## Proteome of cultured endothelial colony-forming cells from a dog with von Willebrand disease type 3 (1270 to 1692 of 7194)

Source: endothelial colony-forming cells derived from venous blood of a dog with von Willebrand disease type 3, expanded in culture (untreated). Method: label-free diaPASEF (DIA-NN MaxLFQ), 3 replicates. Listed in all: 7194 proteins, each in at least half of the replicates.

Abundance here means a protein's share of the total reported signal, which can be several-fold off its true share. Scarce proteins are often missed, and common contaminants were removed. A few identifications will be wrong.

gene name	protein	amount (%)
P3H1	procollagen-proline 3-dioxygenase	0.016
CMC1	COX assembly mitochondrial protein	0.016
PUS7	Pseudouridylate synthase 7 homolog	0.016
CDV3	CDV3 homolog	0.016
STAT1	Signal transducer and activator of transcription	0.016
A0A8C0PU06	Adapter molecule crk	0.016
EIF3D	Eukaryotic translation initiation factor 3 subunit D	0.016
HNRNPUL1	Heteroous nuclear ribonucleoprotein U like 1	0.016
PLXNA2	Plexin-A2	0.016
SHROOM4	Shroom family member 4	0.016
PRPF19	Pre-mRNA-processing factor 19	0.016
MORF4L1	Mortality factor 4-like protein 1	0.016
NUP85	Nuclear pore complex protein Nup85	0.016
OAS3	2'-5'-oligoadenylate synthase 3	0.016
ME1	Malic enzyme	0.016
NUCB2	Nucleobindin 2	0.016
LOC119876468	Obg-like ATPase 1	0.016
FXR1	RNA-binding protein FXR1	0.016
RCC1	Regulator of chromosome condensation	0.016
SUPT5H	Transcription elongation factor SPT5	0.016
ALDH3A2	Aldehyde dehydrogenase	0.016
AFG3L2	AFG3 like matrix AAA peptidase subunit 2	0.016
IPO7	Importin 7	0.016
RNPEP	Aminopeptidase B	0.016
UQCRC2	Cytochrome b-c1 complex subunit 2, mitochondrial	0.016
PFDN2	Prefoldin subunit 2	0.016
EXOSC10	Exosome complex component 10	0.015
SNRPA1	Small nuclear ribonucleoprotein polypeptide A'	0.015
SF3A1	Splicing factor 3A subunit 1	0.015
LOC119877792	26S proteasome regulatory subunit 10B	0.015
TMED2	Transmembrane p24 trafficking protein 2	0.015
LOC119876012	NPC intracellular cholesterol transporter 2	0.015
SIK3	Serine/threonine-protein kinase SIK3	0.015
HIP1R	Huntingtin-interacting protein 1-related protein	0.015
GCLM	Glutamate--cysteine ligase regulatory subunit	0.015
RAI14	Retinoic acid induced 14	0.015
SEPTIN10	Septin	0.015
UFC1	Ubiquitin-fold modifier-conjugating enzyme 1	0.015
OXSR1	Serine/threonine-protein kinase OSR1	0.015
ACO1	Cytoplasmic aconitate hydratase	0.015
CHCHD3	Coiled-coil-helix-coiled-coil-helix domain containing 3	0.015
LAMTOR5	Ragulator complex protein LAMTOR5	0.015
EIF3M	Eukaryotic translation initiation factor 3 subunit M	0.015
RAD23B	UV excision repair protein RAD23	0.015
DDX1	ATP-dependent RNA helicase	0.015
SEC24C	SEC24 homolog C, COPII coat complex component	0.015
TWF1	Twinfilin-1	0.015
LOC489992	Prealbumin-like fold domain-containing protein	0.015
GYG1	glycogenin glucosyltransferase	0.015
PWP1	Periodic tryptophan protein 1 homolog	0.015
PIK3C2A	Phosphatidylinositol 4-phosphate 3-kinase C2 domain-containing subunit alpha	0.015
BMI1	COMM domain-containing protein 3	0.015
A0A8C0LQI7	Rab5 GDP/GTP exchange factor	0.015
SPCS3	Signal peptidase complex subunit 3	0.015
KCNN4	Intermediate conductance calcium-activated potassium channel protein 4	0.015
FER	Tyrosine-protein kinase	0.015
A0A8C0N9B7	Catenin beta 1	0.015
HECW2	HECT-type E3 ubiquitin transferase	0.015
AKAP9	A-kinase anchoring protein 9	0.015
PDLIM7	Drebrin	0.015
LOC119877610	glutathione transferase	0.015
VPS4B	vesicle-fusing ATPase	0.015
CAT	Catalase	0.015
ARAP3	ArfGAP with RhoGAP domain, ankyrin repeat and PH domain 3	0.015
PBDC1	Polysaccharide biosynthesis domain containing 1	0.015
ACOX1	Acyl-coenzyme A oxidase	0.015
ACBD3	Golgi resident protein GCP60	0.015
EMC1	ER membrane protein complex subunit 1	0.015
OGDH	2-oxoglutarate dehydrogenase complex component E1	0.015
NUCB1	Nucleobindin-1	0.015
GSPT1	G1 to S phase transition 1	0.015
A0A8C0MC85	Inverted formin 2	0.015
FN1	Fibronectin	0.015
LSM5	U6 snRNA-associated Sm-like protein LSm5	0.015
PSMD8	26S proteasome non-ATPase regulatory subunit 8	0.015
RCN2	Reticulocalbin-2	0.015
FIS1	Mitochondrial fission 1 protein	0.015
LMAN2L	Lectin, mannose binding 2 like	0.015
DNAJA2	DnaJ homolog subfamily A member 2	0.015
YBX3	Y-box binding protein 3	0.015
WWP2	E3 ubiquitin-protein ligase	0.015
LMAN1	Lectin, mannose binding 1	0.015
PSMD13	26S proteasome non-ATPase regulatory subunit 13	0.015
A0A8C0MBF7	Peptidyl-prolyl cis-trans isomerase D	0.015
LOC119877253	U6 snRNA-associated Sm-like protein LSm8	0.015
TRIP12	E3 ubiquitin-protein ligase	0.015
ARHGEF1	Rho guanine nucleotide exchange factor 1	0.015
PSMC4	26S proteasome regulatory subunit 6B	0.015
CYB5A	Cytochrome b5	0.015
THRAP3	Thyroid hormone receptor associated protein 3	0.015
PI4KA	Phosphatidylinositol 4-kinase alpha	0.015
POLR2B	DNA-directed RNA polymerase subunit beta	0.015
ALDH9A1	4-trimethylaminobutyraldehyde dehydrogenase	0.015
ADA2	Haloacid dehalogenase-like hydrolase domain-containing 5	0.015
PLAA	Phospholipase A-2-activating protein	0.015
A0A8C0PRM7	Collagen IV NC1 domain-containing protein	0.015
ZNF598	RING-type E3 ubiquitin transferase	0.015
PLXND1	Plexin-D1	0.015
GMEB1	Glucocorticoid modulatory element binding protein 1	0.015
VARS1	Valine--tRNA ligase	0.015
MMRN1	Multimerin-1	0.015
NUP133	Nuclear pore complex protein Nup133	0.015
ACP1	Low molecular weight phosphotyrosine protein phosphatase	0.015
EDEM3	alpha-1,2-Mannosidase	0.015
RUVBL2	RuvB-like helicase	0.015
PARVA	Parvin alpha	0.015
RAB9B	small monomeric GTPase	0.015
MAN2B1	Alpha-mannosidase	0.015
NMT1	Glycylpeptide N-tetradecanoyltransferase	0.015
FAH	Fumarylacetoacetase	0.015
LIMS1	LIM and senescent cell antigen-like-containing domain protein	0.015
CRYZL1	Quinone oxidoreductase-like protein 1	0.015
GATD3	Glutamine amidotransferase class 1 domain containing 3	0.015
A0A8C0TDE4	Golgin B1	0.015
NFU1	NFU1 iron-sulfur cluster scaffold homolog, mitochondrial	0.015
NPTN	Neuroplastin	0.015
SQSTM1	Sequestosome 1	0.015
NOP58	Nucleolar protein 58	0.015
ARPC1A	Actin-related protein 2/3 complex subunit	0.015
MRPS34	Mitochondrial ribosomal protein S34	0.015
LOC610717	26S proteasome non-ATPase regulatory subunit 5	0.014
IARS1	Isoleucine--tRNA ligase, cytoplasmic	0.014
EIF3L	Eukaryotic translation initiation factor 3 subunit L	0.014
DHX30	ATP-dependent RNA helicase DHX30	0.014
HDGFL3	HDGF like 3	0.014
DHX37	DEAH-box helicase 37	0.014
RBP1	Retinol binding protein 1	0.014
GNA11	Guanine nucleotide-binding protein subunit alpha	0.014
ROCK2	Rho-associated protein kinase	0.014
UROD	Uroporphyrinogen decarboxylase	0.014
RAB4B	Ras-related protein Rab-4	0.014
PPL	Periplakin	0.014
NCKIPSD	NCK interacting protein with SH3 domain	0.014
KPNA6	Importin subunit alpha	0.014
TM9SF4	Transmembrane 9 superfamily member	0.014
GGA1	Golgi associated, gamma adaptin ear containing, ARF binding protein 1	0.014
CTSZ	Cathepsin Z	0.014
EIF6	Eukaryotic translation initiation factor 6	0.014
AIFM1	Apoptosis-inducing factor 1, mitochondrial	0.014
LOC612497	Ribosomal L1 domain-containing protein 1	0.014
DIP2B	Disco interacting B	0.014
MCCC1	Methylcrotonoyl-CoA carboxylase subunit alpha, mitochondrial	0.014
SH3GLB1	Endophilin-B1	0.014
CDH5	Cadherin-5	0.014
DPP3	Dipeptidyl peptidase 3	0.014
TOP1	DNA topoisomerase I	0.014
QNG1	Queuosine 5'-phosphate N-glycosylase/hydrolase	0.014
DTYMK	Thymidylate kinase	0.014
IPO9	Importin 9	0.014
PSMB7	Proteasome subunit beta	0.014
DHX15	ATP-dependent RNA helicase DHX15	0.014
ELOB	Elongin-B	0.014
HEYL	Polyadenylate-binding protein	0.014
GNPNAT1	Glucosamine 6-phosphate N-acetyltransferase	0.014
CD34	CD34 molecule	0.014
BCR	BCR activator of RhoGEF and GTPase	0.014
AHCYL1	Adenosylhomocysteinase	0.014
AMPD2	AMP deaminase 2	0.014
STX7	Syntaxin-7	0.014
NUP153	Nuclear pore complex protein Nup153	0.014
ERLIN2	Erlin	0.014
HECTD1	E3 ubiquitin-protein ligase	0.014
NUDT5	ADP-sugar pyrophosphatase	0.014
HIP1	Huntingtin-interacting protein 1	0.014
LRCH3	Calponin-homology (CH) domain-containing protein	0.014
A0A8C0N321	Protein phosphatase 1 regulatory subunit 7	0.014
MYO1B	Unconventional myosin-Ib	0.014
AHSA1	Activator of 90 kDa heat shock protein ATPase homolog 1	0.014
HARS1	Histidine--tRNA ligase, cytoplasmic	0.014
DNAJA1	DnaJ homolog subfamily A member 1	0.014
EIF2S3	Eukaryotic translation initiation factor 2 subunit 3	0.014
BCAM	Basal cell adhesion molecule	0.014
VPS29	Vacuolar protein sorting-associated protein 29	0.014
HIF1AN	Hypoxia-inducible factor 1-alpha inhibitor	0.014
PACSIN2	Protein kinase C and casein kinase substrate in neurons 2	0.014
UQCRH	Cytochrome b-c1 complex subunit 6	0.014
DDB1	DNA damage-binding protein 1	0.014
BLMH	Bleomycin hydrolase	0.014
LMF1	Lipase maturation factor	0.014
UGGT2	UDP-glucose ceramide glucosyltransferase-like 1	0.014
QARS1	Glutamine--tRNA ligase	0.014
SUN2	SUN domain-containing protein	0.014
DLA88	DLA class I alpha chain	0.014
S100A16	Protein S100	0.014
AKR1B1	Aldo-keto reductase family 1 member B1	0.014
DDAH2	DDAH family member 2, ADMA-independent	0.014
CDK14	Cyclin-dependent kinase 14	0.014
DST	Dystonin	0.014
ANKHD1	Ankyrin repeat and KH domain containing 1	0.014
PDCD6IP	Programmed cell death 6-interacting protein	0.014
CRKL	Crk-like protein	0.014
SWAP70	Switch-associated protein 70	0.014
TM9SF2	Transmembrane 9 superfamily member	0.014
TIMM10	Mitochondrial import inner membrane translocase subunit	0.014
ZC3H7A	Zinc finger CCCH-type containing 7A	0.014
NSF	Vesicle-fusing ATPase	0.014
APOOL	MICOS complex subunit	0.014
GNG2	Guanine nucleotide-binding protein subunit gamma	0.014
EPHX2	Bifunctional epoxide hydrolase 2	0.014
SF3B3	Splicing factor 3B subunit 3	0.013
PDP1	[Pyruvate dehydrogenase [acetyl-transferring]]-phosphatase 1, mitochondrial	0.013
TAPBP	Tapasin	0.013
KLC1	Kinesin light chain	0.013
ALDH6A1	Methylmalonate-semialdehyde/malonate-semialdehyde dehydrogenase [acylating], mitochondrial	0.013
ATP2B1	Calcium-transporting ATPase	0.013
LYPLA1	palmitoyl-protein hydrolase	0.013
EIF4B	Eukaryotic translation initiation factor 4B	0.013
AIP	peptidylprolyl isomerase	0.013
EXOC2	Exocyst complex component 2	0.013
MCFD2	Multiple coagulation factor deficiency 2, ER cargo receptor complex subunit	0.013
A0A8C0M5K7	Eukaryotic translation initiation factor 4 gamma 2	0.013
DRG1	Developmentally-regulated GTP-binding protein 1	0.013
UQCRQ	Cytochrome b-c1 complex subunit 8	0.013
SLC25A5	ADP/ATP translocase	0.013
TES	Testin	0.013
MYDGF	Myeloid derived growth factor	0.013
SRRM2	Serine/arginine repetitive matrix 2	0.013
PSMD14	26S proteasome non-ATPase regulatory subunit 14	0.013
CHMP4B	Charged multivesicular body protein 4B	0.013
TRAF2	TNF receptor-associated factor	0.013
LOC119881800	Serine/threonine-protein phosphatase	0.013
TSPAN9	Tetraspanin	0.013
SYNE3	Spectrin repeat containing nuclear envelope family member 3	0.013
PRKRA	Interferon-inducible double-stranded RNA-dependent protein kinase activator A	0.013
GALNT1	Polypeptide N-acetylgalactosaminyltransferase	0.013
A0A8C0YVU2	Copper transport protein ATOX1	0.013
GCDH	Glutaryl-CoA dehydrogenase, mitochondrial	0.013
EIF3H	Eukaryotic translation initiation factor 3 subunit H	0.013
CSNK2A1	Casein kinase II subunit alpha	0.013
CAMK2D	calcium/calmodulin-dependent protein kinase	0.013
INPPL1	phosphatidylinositol-3,4,5-trisphosphate 5-phosphatase	0.013
UBTF	Nucleolar transcription factor 1	0.013
C15H1orf50	Chromosome 15 C1orf50 homolog	0.013
HSPH1	Heat shock protein 105 kDa	0.013
MRPL12	Large ribosomal subunit protein bL12m	0.013
DNM2	Dynamin-2	0.013
VBP1	Prefoldin subunit 3	0.013
FRYL	FRY like transcription coactivator	0.013
GNAS	Guanine nucleotide-binding protein G(s) subunit alpha	0.013
C21H11orf58	Small acidic protein	0.013
NCAPD2	Condensin complex subunit 1	0.013
TIAL1	Nucleolysin TIAR	0.013
ELOVL1	Elongation of very long chain fatty acids protein	0.013
LRRC20	Leucine-rich repeat protein SHOC-2	0.013
C6H7orf50	Chromosome 7 open reading frame 50	0.013
BRK1	Protein BRICK1	0.013
LTV1	Protein LTV1 homolog	0.013
TRMT112	Multifunctional methyltransferase subunit TRM112-like protein	0.013
ECE1	Endothelin-converting enzyme 1	0.013
A0A8C0PDQ0	Prefoldin subunit 6	0.013
CBX5	Chromobox 5	0.013
ATP5IF1	ATPase inhibitor, mitochondrial	0.013
SPATS2	Spermatosis associated serine rich 2	0.013
DCAF7	DDB1- and CUL4-associated factor 7	0.013
SCARB2	Scavenger receptor class B member 2	0.013
MYO6	Unconventional myosin-VI	0.013
RAP2B	Ras-related protein Rap-2	0.013
SDHA	Succinate dehydrogenase [ubiquinone] flavoprotein subunit, mitochondrial	0.013
AGA	N(4)-(Beta-N-acetylglucosaminyl)-L-asparaginase	0.013
XPNPEP1	Xaa-Pro aminopeptidase 1	0.013
ATP6V0D1	V-type proton ATPase subunit	0.013
SEC62	Translocation protein SEC62	0.013
ADGRL4	Adhesion G protein-coupled receptor L4	0.013
LOC100687687	60S ribosomal protein L36a-like	0.013
USP8	Ubiquitin carboxyl-terminal hydrolase 8	0.013
SNX3	Sorting nexin-3	0.013
ITPR2	Inositol 1,4,5-trisphosphate receptor	0.013
SPCS2	Signal peptidase complex subunit 2	0.013
PPP2R1B	Protein phosphatase 2 scaffold subunit Abeta	0.013
TPD52L2	TPD52 like 2	0.013
RAB11FIP1	Rab11 family-interacting protein 1	0.013
STARD13	StAR-related lipid transfer protein 13	0.013
SRSF9	Serine/arginine-rich splicing factor 9	0.013
ESYT2	Extended synaptotagmin-2	0.013
EXOSC7	Exosome component 7	0.013
EIF4A2	RNA helicase	0.013
GNAQ	Guanine nucleotide-binding protein subunit alpha	0.013
PPP1R12A	Protein phosphatase 1 regulatory subunit	0.013
RCC2	Protein RCC2	0.013
KANK2	KN motif and ankyrin repeat domain-containing protein 2	0.013
RBM39	RNA-binding protein 39	0.013
BCL2L13	BCL2 like 13	0.013
AKIRIN2	Probable arginine--tRNA ligase, mitochondrial	0.013
NCLN	Nicalin	0.013
AKAP13	A-kinase anchoring protein 13	0.013
GAK	Cyclin-G-associated kinase	0.013
SKIC3	Superkiller complex protein 3	0.013
CYC1	Cytochrome c1, heme protein, mitochondrial	0.013
GSR	Glutathione reductase	0.013
IGBP1	Diacylglycerol O-acyltransferase 2 like 6	0.013
UBR5	E3 ubiquitin-protein ligase UBR5	0.013
ABCA9	ATP binding cassette subfamily A member 8	0.013
HMGB3	High mobility group protein B3	0.013
CDH13	Cadherin-13	0.013
UTP3	UTP3 small subunit processome component	0.013
A0A8C0NXX9	Immediate early response 3-interacting protein 1	0.013
RALGAPA2	Ral GTPase activating protein catalytic subunit alpha 2	0.013
FAM3C	FAM3 metabolism regulating signaling molecule C	0.013
DHX36	ATP-dependent DNA/RNA helicase DHX36	0.013
IFIT5	Interferon induced protein with tetratricopeptide repeats 5	0.012
HNRNPA0	Heterogeneous nuclear ribonucleoprotein A0	0.012
SNRPD1	Small nuclear ribonucleoprotein Sm D1	0.012
RBM8A	RNA-binding protein 8A	0.012
SH3GL1	Endophilin-A2	0.012
EDF1	Endothelial differentiation-related factor 1	0.012
NDUFA13	NADH dehydrogenase [ubiquinone] 1 alpha subcomplex subunit 13	0.012
UQCRC1	Cytochrome b-c1 complex subunit 1, mitochondrial	0.012
NEDD8	Ubiquitin-like protein NEDD8	0.012
FNTA	Farnesyltransferase, CAAX box, subunit alpha	0.012
NDUFB4	NADH dehydrogenase [ubiquinone] 1 beta subcomplex subunit 4	0.012
CIZ1	CDKN1A interacting zinc finger protein 1	0.012
MAPRE3	Microtubule-associated protein RP/EB family member 3	0.012
SEPHS1	Selenide, water dikinase 1	0.012
LHX6	LIM homeobox 6	0.012
KRT18	Keratin 18	0.012
SIPA1L3	Signal induced proliferation associated 1 like 3	0.012
CISD1	CDGSH iron sulfur domain 1	0.012
CSDE1	Cold shock domain-containing protein E1	0.012
SH3GLB2	Endophilin-B2	0.012
FERMT2	FERM domain containing kindlin 2	0.012
MAD1L1	Mitotic spindle assembly checkpoint protein MAD1	0.012
UBE2H	Ubiquitin-conjugating enzyme E2 H	0.012
FDXR	NADPH:adrenodoxin oxidoreductase, mitochondrial	0.012
LAMTOR3	Ragulator complex protein LAMTOR3	0.012
PRKACA	cAMP-dependent protein kinase catalytic subunit alpha	0.012
BCLAF1	BCL2 associated transcription factor 1	0.012
CENPE	Centromere protein E	0.012
WDR36	WD repeat domain 36	0.012
OSBP	Oxysterol-binding protein	0.012
IVD	Isovaleryl-CoA dehydrogenase, mitochondrial	0.012
ND2	NADH-ubiquinone oxidoreductase chain 2	0.012
NUDCD3	NudC domain-containing protein 3	0.012
NDUFA12	NADH dehydrogenase [ubiquinone] 1 alpha subcomplex subunit 12	0.012
SAFB2	Scaffold attachment factor B2	0.012
HSD17B4	Peroxisomal multifunctional enzyme type 2	0.012
CDIPT	CDP-diacylglycerol--inositol 3-phosphatidyltransferase	0.012
OAT	Ornithine aminotransferase	0.012
SEC24B	SEC24 homolog B, COPII coat complex component	0.012
PFDN5	Prefoldin subunit 5	0.012
MAGT1	Dolichyl-diphosphooligosaccharide--protein glycosyltransferase subunit MAGT1	0.012
SZRD1	SUZ RNA binding domain containing 1	0.012
FKBP8	peptidylprolyl isomerase	0.012
RANBP2	E3 SUMO-protein ligase RanBP2	0.012
ATL2	Atlastin GTPase 2	0.012
ANXA3	Annexin	0.012
PPP1CA	Serine/threonine-protein phosphatase	0.012
SYNGR2	Synaptogyrin 2	0.012
PRCP	Lysosomal Pro-X carboxypeptidase	0.012
ASAP2	ArfGAP with SH3 domain, ankyrin repeat and PH domain 2	0.012
SELENOF	Selenoprotein F	0.012
PSAT1	Phosphoserine aminotransferase	0.012
HSCB	Iron-sulfur cluster co-chaperone protein HscB	0.012
NOVA2	NOVA alternative splicing regulator 2	0.012
WDR82	WD repeat-containing protein 82	0.012
XAB2	Pre-mRNA-splicing factor SYF1	0.012
ELMO1	Engulfment and cell motility 1	0.012
PTPRE	Receptor-type tyrosine-protein phosphatase	0.012
DDX41	Probable ATP-dependent RNA helicase DDX41	0.012
CTSF	Cathepsin F	0.012
BLTP2	FMP27/BLTP2/Hobbit GFWDK motif-containing RBG unit domain-containing protein	0.012
DNASE1L1	Deoxyribonuclease	0.012
RIPOR1	Rho family-interacting cell polarization regulator 1	0.012
TPM1	Tropomyosin 1	0.012
MYO1E	Myosin IE	0.012
CCDC47	PAT complex subunit CCDC47	0.012
NECTIN2	Nectin cell adhesion molecule 2	0.012
DRG2	Developmentally-regulated GTP-binding protein 2	0.012
DOCK7	Dedicator of cytokinesis 7	0.012
GMFB	Glia maturation factor	0.012
INTS6	Integrator complex subunit 6	0.012
PRPF38B	Syntaxin binding protein 3	0.012
SF3B2	Splicing factor 3b subunit 2	0.012
TARS1	threonine--tRNA ligase	0.012
CNP	2',3'-cyclic-nucleotide 3'-phosphodiesterase	0.012
SLC25A11	Mitochondrial 2-oxoglutarate/malate carrier protein	0.012
RNASET2	Ribonuclease T2	0.012
SNAP23	Synaptosomal-associated protein	0.012
GNPAT	Dihydroxyacetone phosphate acyltransferase	0.012
BZW2	eIF5-mimic protein 1	0.012
PLD3	5'-3' exonuclease PLD3	0.012
ATP8	ATP synthase complex subunit 8	0.012
TXN2	Thioredoxin, mitochondrial	0.012
MCM2	DNA replication licensing factor MCM2	0.012
SLC25A12	Solute carrier family 25 member 12	0.012
PEF1	Peflin	0.012
OAZ1	Splicing factor 3A subunit 2	0.012
GSS	Glutathione synthetase	0.012
DAB2	DAB adaptor protein 2	0.012
LRSAM1	E3 ubiquitin-protein ligase LRSAM1	0.012
GGH	folate gamma-glutamyl hydrolase	0.012
PWP2	Periodic tryptophan protein 2 homolog	0.012
ADH5	S-(hydroxymethyl)glutathione dehydrogenase	0.012
SLC2A1	Solute carrier family 2, facilitated glucose transporter member 1	0.012
EIF1AX	Eukaryotic translation initiation factor 4C	0.012
WDR7	WD repeat-containing protein 7	0.012
SRM	Spermidine synthase	0.012
PPP2R2A	Serine/threonine-protein phosphatase 2A 55 kDa regulatory subunit B	0.012
PSMA2	Proteasome subunit alpha type	0.012
LOC119868890	Dynamin-1-like protein	0.012
PABPC4L	Polyadenylate-binding protein 5	0.012
A0A8C0SR01	Mitochondrial carrier homolog 2	0.012
UBQLN1	Ubiquilin 1	0.012
CARHSP1	Calcium regulated heat stable protein 1	0.012
PIN1	Peptidyl-prolyl cis-trans isomerase	0.012
LAMB1	Laminin subunit beta-1	0.012
ZC3H4	Zinc finger CCCH domain-containing protein 4	0.012
GCLC	Glutamate--cysteine ligase	0.012
TARDBP	TAR DNA-binding protein 43	0.012
CLTB	Clathrin light chain	0.012
NUDC	Nuclear migration protein nudC	0.012
CUTA	Protein CutA	0.011
SUPT6H	Transcription elongation factor SPT6	0.011
PDXK	Pyridoxal kinase	0.011
LOC119876011	Galectin-4	0.011
OCIAD1	OCIA domain-containing protein 1	0.011
ACSL5	Long-chain-fatty-acid--CoA ligase	0.011
A0A8C0PIF4	Spliceosome associated factor 3, U4/U6 recycling protein	0.011
KBTBD6	Kelch repeat and BTB domain containing 6	0.011
COPS5	COP9 signalosome complex subunit 5	0.011
RAD21	RAD21 cohesin complex component	0.011
PRKAR2A	cAMP-dependent protein kinase type II-alpha regulatory subunit	0.011
ITGB1BP1	Integrin beta-1-binding protein 1	0.011
DNM3	Dynamin-3	0.011